# Bacteroides thetaiotaomicron BT_4155 (Pectate lyase)

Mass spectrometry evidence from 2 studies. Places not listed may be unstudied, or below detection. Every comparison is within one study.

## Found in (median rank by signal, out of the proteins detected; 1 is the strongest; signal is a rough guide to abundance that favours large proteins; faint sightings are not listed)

cultured cells: no. 1400 of 2200 (1 study)

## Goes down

co-culture with Agathobacter rectalis vs mono-culture — Bacteroides thetaiotaomicron grown anaerobically in mGAM medium — 3.1× (n=4)
BT1221 (G6PDH) deletion vs wild type — whole cells of Bacteroides thetaiotaomicron VPI-5482 — 2.3× (n=6)